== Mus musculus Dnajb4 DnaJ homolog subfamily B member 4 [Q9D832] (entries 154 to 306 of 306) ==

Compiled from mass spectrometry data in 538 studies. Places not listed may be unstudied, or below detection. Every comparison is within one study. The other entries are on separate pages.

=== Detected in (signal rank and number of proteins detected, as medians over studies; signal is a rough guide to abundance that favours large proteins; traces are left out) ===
intestine  rank 2900 of 7600 (3 studies, 2300 to 2900)
subcutaneous adipose tissue  rank 2600 of 6200 (2 studies, 2400 to 2800)
primary hepatocytes  rank 2400 of 4900 (2 studies)
cancer-associated fibroblasts  rank 2500 of 5500 (1 study)
brainstem  rank 2400 of 5000 (2 studies, 2300 to 2600)
sperm  rank 2300 of 4600 (2 studies, 1700 to 2900)
colon  rank 2000 of 3300 (12 studies, middle half 1500 to 2400)
mini-oocytes  rank 2700 of 6000 (1 study)
lymph node fibroblastic reticular cells  rank 1800 of 2800 (1 study)
cortical thymic epithelial cells  rank 1900 of 2900 (1 study)
glomerulus  rank 2800 of 6300 (3 studies, 970 to 3800)
cortex  rank 2600 of 5400 (2 studies, 1700 to 3500)
immortalized bone marrow-derived macrophages  rank 2400 of 4400 (1 study)
kidney  rank 2800 of 6000 (15 studies, middle half 2000 to 3300)
testis  rank 2800 of 5900 (7 studies, 580 to 4400)
BV-2 cells  rank 2900 of 6200 (3 studies, 880 to 3500)
Pfa1 cells  rank 2300 of 4100 (1 study)
pancreatic cancer organoids  rank 2600 of 5100 (1 study)
Hoxb8-derived macrophages  rank 2700 of 5100 (2 studies, 2200 to 3200)
preosteoclasts  rank 2800 of 5600 (1 study)
Neuro-2a cells  rank 3200 of 7200 (2 studies, 2100 to 4400)
forebrain excitatory neurons  rank 2600 of 4700 (1 study)
subcutaneous white adipose tissue  rank 3000 of 6100 (3 studies, 1600 to 3800)
lineage-negative bone marrow cells  rank 2500 of 4000 (1 study)
pancreas  rank 3400 of 7400 (2 studies, 3100 to 3600)
colon epithelial cells  rank 3100 of 6200 (2 studies, 2700 to 3400)
lung adenocarcinoma cells  rank 2900 of 5500 (1 study)
peritoneal macrophages  rank 3200 of 6800 (1 study)
NCU10K cells  rank 2400 of 3600 (1 study)
iKras PDAC cells  rank 2800 of 5100 (1 study)
RAW264.7 cells  rank 2800 of 4900 (3 studies, 1200 to 4200)
cortical cultures (Mus musculus with Human alphaherpesvirus 1)  rank 2600 of 4100 (1 study)
round spermatids  rank 3200 of 6100 (2 studies, 3000 to 3500)
Th2 cells  rank 3500 of 7200 (2 studies, 2700 to 4300)
KPK cells  rank 2500 of 3700 (1 study)
CD8+ T cells  rank 3500 of 6900 (8 studies, middle half 2700 to 3800)
pancreatic cancer cells  rank 3600 of 7100 (1 study)
cortical neurons  rank 3200 of 5800 (6 studies, 660 to 3900)
primary neurons  rank 4100 of 9200 (1 study)
activated splenocytes  rank 3000 of 5000 (1 study)
small cell lung cancer cells  rank 3300 of 5700 (1 study)
MEF cells  rank 3100 of 5100 (1 study)
splenic red pulp macrophages  rank 3500 of 6400 (1 study)
cortical GFP-negative cells  rank 3000 of 4700 (1 study)
mast cells  rank 3600 of 6600 (1 study)
kidney tubules  rank 3600 of 6600 (1 study)
IMG microglial cells  rank 3900 of 7700 (2 studies, 3100 to 4800)
γδT17 cells  rank 3500 of 6100 (1 study)
dentate gyrus  rank 3100 of 4700 (1 study)
microglia  rank 3600 of 6100 (6 studies, 1900 to 4300)
mammary xenograft tumor (Homo sapiens with Mus musculus)  rank 4200 of 8100 (1 study)
neuroblastoma tumor  rank 4200 of 8200 (2 studies, 3600 to 4800)
hematopoietic progenitor cells  rank 3800 of 6600 (1 study)
Hoxb8 progenitor cells  rank 3300 of 4800 (1 study)
blood myeloid cells  rank 3800 of 6000 (1 study)
colon epithelium (Mus musculus with Citrobacter rodentium)  rank 3900 of 6300 (1 study)
macrophages  rank 3700 of 5500 (2 studies, 3500 to 3800)
blood progenitor cells  rank 4500 of 8300 (1 study)
somites  rank 4300 of 7500 (1 study)
N9 microglia  rank 4000 of 6300 (1 study)
NSC-34 cells  rank 4100 of 6300 (1 study)
activated B cells  rank 4700 of 7800 (2 studies, 4600 to 4700)
cytotoxic T cells  rank 4300 of 6600 (1 study)
B cells  rank 4500 of 6800 (2 studies, 3700 to 5200)
CD4+ T cells  rank 4800 of 7200 (4 studies, 3700 to 5100)
T cells  rank 5000 of 7400 (1 study)

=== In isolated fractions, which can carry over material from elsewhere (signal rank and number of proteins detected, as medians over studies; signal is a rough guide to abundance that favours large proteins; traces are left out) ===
blood plasma, extracellular vesicles  rank 95 of 1500 (1 study)
heart left ventricle, soluble fraction  rank 450 of 3800 (1 study)
skeletal muscle, insoluble fraction  rank 380 of 1800 (1 study)
brain microvessels, microvascular fragments  rank 960 of 9100 (1 study)
C2C12 cells, cytoplasm  rank 1100 of 6900 (1 study)
liver, pericentric heterochromatin  rank 590 of 2100 (1 study)
lung, nuclear extract  rank 1100 of 7400 (1 study)
dermal microvascular endothelial cells, extracellular vesicles  rank 910 of 3300 (1 study)
spinal cord, insoluble fraction  rank 990 of 3800 (1 study)
embryonic fibroblasts, membranes  rank 1000 of 3700 (1 study)
gonadal white adipocytes, culture medium  rank 1600 of 6900 (1 study)
heart, membranes  rank 1500 of 4900 (1 study)
striatum, synaptosomes  rank 1900 of 7800 (1 study)
cerebral cortex, synaptoneurosomes  rank 2200 of 8600 (1 study)
liver, cytoplasm  rank 1900 of 6600 (1 study)

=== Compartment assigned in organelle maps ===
cytoplasm  liver

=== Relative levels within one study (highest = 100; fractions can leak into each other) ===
podocytes 100, mesangial cells 34, glomerular endothelial cells 26
thymus 100, lung 66, spleen 12
late 2-cell embryo 100, late 1-cell embryo 90, MII oocytes 88, 4-cell embryo 86, down to blastocyst 24
cultured microglia 100, BV-2 cells 45, microglia 32
heart 100, skeletal muscle 76, spleen 72, lung 59, down to kidney 35
dorsal spinal cord 100, sciatic nerve 98, dorsal root ganglion 36, paw skin 30
fractions of 4T1 cells: small extracellular vesicles 100, blebbisomes 47, large extracellular vesicles 46, 2800 g pellet 37, down to motile vesicles 20

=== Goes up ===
trametinib plus nintedanib (3 days) vs untreated, in secreted proteins in concentrated culture supernatant of mouse 9091 pancreatic cancer cells: 2-fold (n=3)
trametinib plus nintedanib (7 days) vs untreated, in secreted proteins in concentrated culture supernatant of mouse 9091 pancreatic cancer cells: 2.4-fold (n=3)
4 weeks vs 1 week of age, in brain of C57BL/6J mice: 1.7-fold (n=9)
CD3/CD28 activation for 48 h vs non-stimulated, empty vector, in primary CD4+ T cells from mice transduced with an empty vector: 1.9-fold (n=4)
Dot1l knockout vs wild type, in mouse CD8 T cells activated and expanded in culture for 8 days: 1.7-fold (n=4)
Ant2 knockout vs wild type, in CD8 T cells from spleen of mice: quantified only in Ant2 knockout (n=5)
ZNG1 mutant vs wild type, both with Beng50, in cultured mouse cells with mutant ZNG1 vs cultured mouse cells with wild-type ZNG1: 1.6-fold (n=4)
untreated culture for 12 h vs 0 h, in cultured early preimplantation embryos of mice: 1.7-fold (n=2)
Elp3 knockout vs control, both with 50 nM rapamycin, in mouse EPP2 pancreatic cancer cells with doxycycline-induced Cas9: 1.5-fold (n=5)
heterozygous Chchd10 mutant knock-in vs wild type, in heart tissue of mice: 1.5-fold (n=4)
cardiac-specific Cox10 knockout vs wild type, in heart of young mice: 1.3-fold (n=5)
transverse aortic constriction (7 days) vs sham surgery (7 days), in heart tissue of adult mice: 1.5-fold (n=4)
AAV wild-type Rbm20 vs PBS, in wild-type mice, in hearts of mice: 1.5-fold (n=4)
Rbm20-R636Q homozygous (DCM) vs wild type, both given PBS, in hearts of mice: 1.4-fold (n=4)
Rbm20 P635L knock-in vs wild type, in NP-40 soluble fraction of left ventricles of 14-17 week old mice: 1.4-fold (n=6)
Rbm20 R636Q knock-in vs wild type, in NP-40 soluble fraction of left ventricles of 14-17 week old mice: 1.4-fold (n=6)
Lrrc58 siRNA B vs scramble siRNA, in primary hepatocytes isolated from mouse liver, cultured: 1.3-fold (n=5)
hypoxia (10% O2) 48 h vs normoxia, in mouse HL-1 cardiomyocyte cells: 2.5-fold (n=3)
Foxn1 overexpression vs GFP control, both in normoxia, in cultured mouse keratinocytes co-cultured with dermal fibroblasts: 1.6-fold
Foxn1 overexpression vs GFP control, both in hypoxia, in cultured mouse keratinocytes co-cultured with dermal fibroblasts: 1.8-fold
unilateral ureteral obstruction vs sham operation, in kidney of adult mice: 2.3-fold (n=5)
IL-4 and IL-33 vs untreated, in cultured primary mouse mast cells: 1.7-fold (n=4)
osmotic stress (sucrose 450 mosm/L, 24 h) vs control medium, both Bpgm knockdown, in mouse embryonic fibroblast (MEF) cells: 2.1-fold (n=5)
Ndufs4 knockout vs non-targeting control, in allograft tumors of mouse melanoma cells grown in C57BL/6 mice: 1.4-fold (n=4)
tirapazamine-resistant subline (kept in 5 µM tirapazamine) vs parental line, in mouse MH22a hepatoma cells: 1.8-fold (n=3)
APP NL-G-F knock-in vs wild type, 12 months old, in CD11b-positive microglia isolated from cerebrum of mice: 2.4-fold (n=3)
valinomycin with oleic acid vs valinomycin alone, in mouse NIH-3T3 fibroblasts: 2-fold (n=3)
postnatal day 15 vs day 10, in oocytes isolated from mouse ovaries: 8.2-fold (n=6)
Maea conditional knockout (Vav1-Cre) vs wild type, in sorted blood reticulocytes of mice: 1.3-fold (n=2)
round spermatids vs late diplotene spermatocytes, in sorted male germ cells from mouse testis: 2-fold (n=3)
14-week-old vs 4-week-old females, in sciatic nerve of C57BL/6J mice: 1.6-fold (n=3)
early pachytene vs zygotene spermatocytes, in sorted male germ cells from mouse testis: 1.6-fold (n=3)

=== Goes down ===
LPS + IL-4 stimulation vs naive, in primary B cells from mouse lymph nodes, activated in culture: 3.4-fold (n=3)
activated vs naive, in primary B cells from mouse lymph nodes: 1.6-fold (n=3)
anti-CD40 + IL-4 (40 h) vs naive, in B cells purified from lymph nodes of adult C57BL/6 mice: 2.4-fold (n=3)
anti-IgM (40 h) vs naive, in B cells purified from lymph nodes of adult C57BL/6 mice: 2.1-fold (n=3)
anti-IgM + anti-CD40 (40 h) vs naive, in B cells purified from lymph nodes of adult C57BL/6 mice: 1.9-fold (n=3)
anti-IgM + anti-CD40 + IL-4 (40 h) vs naive, in B cells purified from lymph nodes of adult C57BL/6 mice: 2.3-fold (n=3)
anti-IgM + IL-4 (40 h) vs naive, in B cells purified from lymph nodes of adult C57BL/6 mice: 2.4-fold (n=3)
CD3/CD28 stimulation for 48 h vs not stimulated, Foxk1 knockout, in CD8+ T cells from wild-type mice: 1.9-fold (n=4)
wild-type C. rodentium-attached cells (6 dpi) vs uninfected, in EpCAM+ colonic epithelial cells sorted from distal colon of C57BL/6 mice: 1.5-fold (n=3)
CYLD-deficient vs wild-type, day 3 of reprogramming, in mouse embryonic fibroblasts and early iPSC colonies during reprogramming with Yamanaka factors: 1.6-fold (n=3)
CYLD-deficient vs wild-type, day 4 of reprogramming, in mouse embryonic fibroblasts and early iPSC colonies during reprogramming with Yamanaka factors: 2.7-fold (n=3)
day 3 vs day 0 of reprogramming, wild-type, in mouse embryonic fibroblasts and early iPSC colonies during reprogramming with Yamanaka factors: 2.5-fold (n=3)
day 3 vs day 0 of reprogramming, CYLD-deficient, in mouse embryonic fibroblasts and early iPSC colonies during reprogramming with Yamanaka factors: 2-fold (n=3)
cycloheximide (12 h) vs untreated (12 h), in cultured early preimplantation embryos of mice: 1.9-fold (n=2)
wild-type Citrobacter rodentium infection vs uninfected, in intestinal epithelial cells isolated from the colon of mice: 1.6-fold (n=2)
4F mini-oocytes (day 21) vs in vivo fully grown oocytes, in oocyte-like cells (mini-oocytes) induced in culture from mouse embryonic stem cells vs fully grown oocytes collected from ovaries of mice: 2.3-fold (n=3)
valinomycin vs vehicle, in mouse NIH-3T3 fibroblasts: 3-fold (n=3)
overfeeding-induced obesity vs ad libitum obesity, in conditioned medium from ex vivo cultured perigonadal adipose tissue of adult male C57BL/6J mice: 1.6-fold (n=5)
old vs young, in back skin of mice: 1.5-fold (n=4)

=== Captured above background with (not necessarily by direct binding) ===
Avi-PLEKHS1 pull-down vs untagged control pull-down, Pten wild type, in streptavidin pull-downs from prostate of mice: 2.5-fold (n=2)

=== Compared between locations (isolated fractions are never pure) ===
MoVes vs small EVs, in extracellular vesicles from mouse 4T1 breast cancer cells: 4.4-fold lower (n=3)
MoVes vs large EVs, in extracellular vesicles from mouse 4T1 breast cancer cells: 2.6-fold lower (n=3)
cTECs vs mTECs, in Mus musculus: 1.5-fold higher (n=3)
dorsal spinal cord vs dorsal root ganglia, in Mus musculus: 2.8-fold higher (n=6)
kidney vs brain, in Mus musculus: 1.7-fold lower (n=2)
left atrium vs left ventricle, in heart tissue of mice: 1.6-fold lower (n=3)
lung vs kidney, in Mus musculus: quantified only in lung (n=3)
lung vs liver, ZT7, in Mus musculus nuclear extract: 2.8-fold higher (n=3)
lung vs liver, ZT10, in Mus musculus nuclear extract: 3.8-fold higher (n=3)
podocytes vs endothelial cells, in Mus musculus: 3.8-fold higher (n=5)
tendon vs muscle-tendon junction, in soleus muscle of mice, dissected into parts: 2-fold lower (n=4)
thymus vs spleen, in Mus musculus: 6.7-fold higher (n=3)